**Cabcoco1, Ciliary-associated calcium-binding coiled-coil protein 1 in Mus musculus**

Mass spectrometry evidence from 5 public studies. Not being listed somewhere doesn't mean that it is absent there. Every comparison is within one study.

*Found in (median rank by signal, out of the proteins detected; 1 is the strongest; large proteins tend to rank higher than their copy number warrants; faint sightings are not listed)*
round spermatids: rank 3200 of 6100 (2 studies, 3000 to 3300)
sperm: rank 3200 of 4700 (2 studies, 2900 to 3400)
testis: rank 4400 of 8400 (1 study)

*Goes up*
early diplotene vs late pachytene spermatocytes — sorted male germ cells from mouse testis — 2x (n=3)